# Metabolites identified in feces of zoo-housed lions (Panthera leo)

Fresh feces from lions at a zoo were suspended in anaerobic buffered saline and analysed by untargeted liquid chromatography–tandem mass spectrometry. Compounds were named by matching their fragment spectra to reference libraries. Zoo lions eat a meat-based diet, and their fecal chemistry reflects both host secretions such as bile and the metabolism of their gut bacteria.

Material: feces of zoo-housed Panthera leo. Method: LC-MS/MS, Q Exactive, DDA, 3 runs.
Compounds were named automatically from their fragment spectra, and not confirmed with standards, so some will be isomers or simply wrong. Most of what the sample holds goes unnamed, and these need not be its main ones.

compound,runs_identified_in
12-Ketolithocholic acid,3/3
Lithocholic acid,3/3
Pantothenic acid,3/3
Trihydroxycholestanoic acid,3/3
"3a-7,12-Diketo-cholanic acid",2/3
Citrulline,2/3
Glutamic acid,2/3
N-Acetylphenylalanine,2/3
Tyr-C4:0,2/3
Tyrosine,2/3
Tyrosyl-proline,2/3

Several of the identified compounds are bile acids. Lithocholic acid and 12-ketolithocholic acid are secondary bile acids made by gut bacteria from host bile acids, and trihydroxycholestanoic acid is an intermediate in bile acid synthesis. The rest are mostly amino acids, a dipeptide and N-acyl amino acids, which fits a protein-rich diet.